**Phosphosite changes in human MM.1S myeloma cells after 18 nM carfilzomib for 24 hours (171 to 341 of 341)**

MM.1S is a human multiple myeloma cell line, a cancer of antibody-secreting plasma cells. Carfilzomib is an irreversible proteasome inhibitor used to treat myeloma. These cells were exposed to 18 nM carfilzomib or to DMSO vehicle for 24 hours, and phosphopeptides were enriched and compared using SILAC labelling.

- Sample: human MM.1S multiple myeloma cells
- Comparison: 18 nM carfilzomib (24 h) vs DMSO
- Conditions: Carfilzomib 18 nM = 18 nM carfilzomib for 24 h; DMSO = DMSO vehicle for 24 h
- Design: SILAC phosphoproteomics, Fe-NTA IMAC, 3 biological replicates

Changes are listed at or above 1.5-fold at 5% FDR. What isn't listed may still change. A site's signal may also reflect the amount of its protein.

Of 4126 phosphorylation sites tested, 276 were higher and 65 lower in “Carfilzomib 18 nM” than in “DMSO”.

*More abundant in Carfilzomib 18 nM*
- EIF1 S9 [P41567]; 14×, 2/2 agree
- BLVRB S82 [P30043]; 14×, 2/2 agree
- AHNAK S5731 [Q09666]; 14×, 3/3 agree
- SND1 T240 [Q7KZF4]; 14×, 2/2 agree
- ESYT1 S820 [Q9BSJ8]; 14×, 3/3 agree
- DDX1 S481 [Q92499]; 14×, 2/2 agree
- SQSTM1 S272 [Q13501]; 13×, 3/3 agree
- PSMC6 S244 [P62333]; 13×, 2/2 agree
- RSRC2 S222 [Q7L4I2]; 13×, 2/2 agree
- AHNAK S5752 [Q09666]; 13×, 3/3 agree
- UGP2 S13 [Q16851]; 13×, 2/2 agree
- NCL S34 [P19338]; 13×, 3/3 agree
- CPOX S112 [P36551]; 13×, 2/2 agree
- ANKRD34A S473 [Q69YU3]; 13×, 2/2 agree
- LMNA S392 [P02545]; 13×, 3/3 agree
- PRKAR1A T239 [P10644]; 13×, 2/2 agree
- MATR3 S501 [P43243]; 13×, 2/2 agree
- ZFAND5 S58 [O76080]; 13×, 2/2 agree
- SRRM2 S1621 [Q9UQ35]; 12×, 2/2 agree
- RWDD4 S28 [Q6NW29]; 12×, 2/2 agree
- NONO S149 [Q15233]; 12×, 2/2 agree
- SUB1 S13 [P53999]; 12×, 2/2 agree
- ESYT1 S686 [Q9BSJ8]; 12×, 3/3 agree
- MSN T558 [P26038]; 12×, 3/3 agree
- UTP3 S462 [Q9NQZ2]; 12×, 2/2 agree
- RPL37A S59 [P61513]; 12×, 2/2 agree
- RCSD1 S105 [Q6JBY9]; 12×, 3/3 agree
- AHNAK S3426 [Q09666]; 12×, 3/3 agree
- DBNL S24 [Q9UJU6]; 12×, 2/2 agree
- PRP4K S294 [Q13523]; 12×, 2/2 agree
- PMVK S20 [Q15126]; 12×, 2/2 agree
- NONO S147 [Q15233]; 12×, 2/2 agree
- OS9 S300 [Q13438]; 12×, 2/2 agree
- TAF7 S159 [Q15545]; 12×, 2/2 agree
- RIOX2 S309 [Q8IUF8]; 12×, 2/2 agree
- PPIG S696 [Q13427]; 12×, 2/2 agree
- PCBP2 S111 [Q15366]; 11×, 2/2 agree
- NCL S41 [P19338]; 11×, 2/2 agree
- SQSTM1 S207 [Q13501]; 11×, 3/3 agree
- H1-10 S39 [Q92522]; 11×, 2/2 agree
- NCL S25 [C9JWL1]; 11×, 2/2 agree
- BAG3 S264 [O95817]; 11×, 2/2 agree
- NCL S18 [C9JWL1]; 11×, 2/2 agree
- EIF4B S131 [P23588]; 11×, 2/2 agree
- EIF5B S190 [A0A087WUT6]; 11×, 2/2 agree
- PTGES3 S85 [Q15185]; 11×, 2/2 agree
- LMNA S22 [P02545]; 11×, 3/3 agree
- NPM1 S260 [P06748]; 11×, 3/3 agree
- AHNAK S2397 [Q09666]; 11×, 3/3 agree
- RALY S177 [Q9UKM9]; 11×, 2/2 agree
- SRSF5 S231 [Q13243]; 11×, 2/2 agree
- AHNAK T490 [Q09666]; 11×, 2/2 agree
- PHRF1 S1034 [Q9P1Y6]; 11×, 2/2 agree
- HDGFL2 S397 [Q7Z4V5]; 11×, 2/2 agree
- ZC3H13 S211 [Q5T200]; 11×, 2/2 agree
- HNRNPA1 T39 [P09651]; 11×, 2/2 agree
- ARHGEF2 S648 [Q92974]; 10×, 2/2 agree
- CBX6 S143 [O95503]; 10×, 2/2 agree
- RBM4B S86 [Q9BQ04]; 10×, 2/2 agree
- TUBA1B T334 [P68363]; 10×, 3/3 agree
- DDX55 S544 [Q8NHQ9]; 9.9×, 2/2 agree
- LMNA S390 [P02545]; 9.8×, 3/3 agree
- MATR3 S511 [P43243]; 9.8×, 2/2 agree
- RBM12B S254 [Q8IXT5]; 9.8×, 2/2 agree
- CCAR2 S124 [Q8N163]; 9.7×, 2/2 agree
- SQSTM1 S332 [Q13501]; 9.6×, 3/3 agree
- RBBP6 S730 [Q7Z6E9]; 9.6×, 2/2 agree
- CCT2 S5 [P78371]; 9.5×, 2/2 agree
- HERPUD1 S90 [Q15011]; 9.5×, 2/2 agree
- PSMB10 S229 [P40306]; 9.4×, 2/2 agree
- NSUN2 S232 [Q08J23]; 9.3×, 2/2 agree
- UTP3 S475 [Q9NQZ2]; 9.3×, 2/2 agree
- HNRNPH3 S298 [P31942]; 9.2×, 2/2 agree
- CHD4 S1570 [Q14839]; 9.2×, 2/2 agree
- NCL S580 [P19338]; 9.1×, 3/3 agree
- PRPF40A S938 [O75400]; 9×, 2/2 agree
- LMNA S429 [P02545]; 9×, 2/2 agree
- SRSF10 S133 [O75494]; 9×, 2/2 agree
- SUB1 S19 [P53999]; 9×, 3/3 agree
- LPXN T327 [O60711]; 8.9×, 2/2 agree
- FLNA S2152 [P21333]; 8.9×, 3/3 agree
- HDGF T184 [P51858]; 8.9×, 2/2 agree
- FAF1 S422 [B1ANM7]; 8.8×, 3/3 agree
- COPE S99 [O14579]; 8.7×, 2/2 agree
- VIM S412 [P08670]; 8.6×, 2/2 agree
- CYB5B S37 [O43169]; 8.6×, 2/2 agree
- CHCHD6 S13 [Q9BRQ6]; 8.5×, 2/2 agree
- TP53 S392 [P04637]; 8.5×, 2/2 agree
- ZNF281 S340 [Q9Y2X9]; 8.3×, 2/2 agree
- RPL9 T33 [P32969]; 8.3×, 3/3 agree
- H1-2 S36 [P16403]; 8.3×, 3/3 agree
- SRRM2 S1618 [Q9UQ35]; 8.3×, 2/2 agree
- RCSD1 T124 [Q6JBY9]; 8.3×, 2/2 agree
- H1-4 S36 [P10412]; 8.3×, 3/3 agree
- MVP S873 [Q14764]; 8.2×, 2/2 agree
- LRMP S1030 [A0A1B0GU45]; 8.1×, 3/3 agree
- PSMD2 S147 [Q13200]; 8.1×, 2/2 agree
- PABPC4 S51 [Q13310]; 8.1×, 2/2 agree
- RPLP2 S86 [P05387]; 8.1×, 2/2 agree
- RBM14 S649 [Q96PK6]; 8×, 2/2 agree
- MYH9 S1916 [P35579]; 8×, 2/2 agree
- TRIM28 S752 [Q13263]; 8×, 2/2 agree
- SRSF2 S208 [Q01130]; 7.9×, 3/3 agree
- CEP170 S1160 [Q5SW79]; 7.9×, 3/3 agree
- VIM S430 [P08670]; 7.9×, 3/3 agree
- NCOR2 S67 [Q9Y618]; 7.8×, 2/2 agree
- LARP4B S244 [Q92615]; 7.8×, 2/2 agree
- SRRM2 S1542 [Q9UQ35]; 7.7×, 2/2 agree
- FAM65B S37 [F5H029]; 7.6×, 3/3 agree
- ZNF326 S427 [Q5BKZ1]; 7.6×, 2/2 agree
- SEC62 S309 [Q99442]; 7.6×, 2/2 agree
- FAM117A S67 [Q9C073]; 7.5×, 3/3 agree
- PABPC4 S315 [Q13310]; 7.5×, 2/2 agree
- HMGB2 S100 [P26583]; 7.5×, 2/2 agree
- KHSRP S193 [Q92945]; 7.4×, 2/2 agree
- SEC62 S313 [Q99442]; 7.4×, 2/2 agree
- SRSF2 S212 [Q01130]; 7.4×, 2/2 agree
- PSMD1 T273 [Q99460]; 7.3×, 2/2 agree
- RCSD1 S177 [Q6JBY9]; 7.3×, 3/3 agree
- SNRPD2 S2 [P62316]; 7.3×, 2/2 agree
- RPL28 S115 [P46779]; 7.3×, 3/3 agree
- TRIM28 S756 [Q13263]; 7.2×, 2/2 agree
- HUWE1 S648 [Q7Z6Z7]; 7.2×, 2/2 agree
- MYC S296 [P01106]; 7.1×, 2/2 agree
- VIM S55 [P08670]; 7.1×, 2/2 agree
- TRIM56 S7 [Q9BRZ2]; 7×, 2/2 agree
- TRIP12 S12 [Q14669]; 7×, 2/2 agree
- SGPP1 S112 [Q9BX95]; 7×, 3/3 agree
- CBX4 S349 [O00257]; 6.9×, 2/2 agree
- HMGN4 S80 [O00479]; 6.9×, 2/2 agree
- RTF1 S313 [Q92541]; 6.9×, 2/2 agree
- SRRM1 S740 [Q8IYB3]; 6.9×, 3/3 agree
- H2BC21 S39 [Q16778]; 6.8×, 2/2 agree
- PPP1CB T316 [P62140]; 6.7×, 2/2 agree
- SRRM2 S1028 [Q9UQ35]; 6.6×, 2/2 agree
- DOCK10 T1440 [Q96BY6]; 6.5×, 3/3 agree
- ACSS2 S30 [Q9NR19]; 6.4×, 3/3 agree
- XRCC6 S477 [P12956]; 6.3×, 2/2 agree
- IL16 S845 [Q14005]; 6.2×, 3/3 agree
- CFL1 S3 [P23528]; 6.1×, 3/3 agree
- DSTN S3 [P60981]; 6.1×, 3/3 agree
- RCSD1 S83 [Q6JBY9]; 5.9×, 3/3 agree
- AHNAK S5782 [Q09666]; 5.5×, 3/3 agree
- SYTL1 S392 [Q8IYJ3]; 5.4×, 3/3 agree
- ETV6 S203 [P41212]; 5.4×, 3/3 agree
- WARS1 S467 [P23381]; 5.4×, 3/3 agree
- FBL S124 [P22087]; 5.3×, 3/3 agree
- RPL34 S12 [P49207]; 4.9×, 3/3 agree
- RAF1 S642 [P04049]; 4.8×, 3/3 agree
- GIT1 S362 [Q9Y2X7]; 4.7×, 3/3 agree
- LMNA S12 [P02545]; 4.6×, 3/3 agree
- SH2B2 S157 [O14492]; 4.6×, 3/3 agree
- ETV6 T18 [P41212]; 4.6×, 3/3 agree
- GAB1 S551 [Q13480]; 4.5×, 3/3 agree
- SIK2 S576 [Q9H0K1]; 4.5×, 3/3 agree
- RNH1 S2 [P13489]; 4.5×, 3/3 agree
- RALGPS2 T361 [Q86X27]; 4.5×, 3/3 agree
- RCSD1 S216 [Q6JBY9]; 4.4×, 3/3 agree
- GSE1 S1101 [Q14687]; 4.3×, 3/3 agree
- SNTB1 S389 [Q13884]; 4.2×, 3/3 agree
- SIPA1L1 S1585 [O43166]; 4.1×, 3/3 agree
- MTDH S568 [Q86UE4]; 4.1×, 3/3 agree
- RCSD1 S242 [Q6JBY9]; 4×, 3/3 agree
- OXSR1 T310 [O95747]; 3.9×, 3/3 agree
- STK10 T952 [O94804]; 3.8×, 3/3 agree
- PFKP S386 [Q01813]; 3.8×, 3/3 agree
- RPP30 S251 [P78346]; 3.6×, 3/3 agree
- LMNA S458 [P02545]; 3.5×, 3/3 agree
- IL16 S795 [Q14005]; 3.5×, 3/3 agree
- RCSD1 S244 [Q6JBY9]; 3.5×, 3/3 agree
- ETV3 S139 [P41162]; 3.4×, 3/3 agree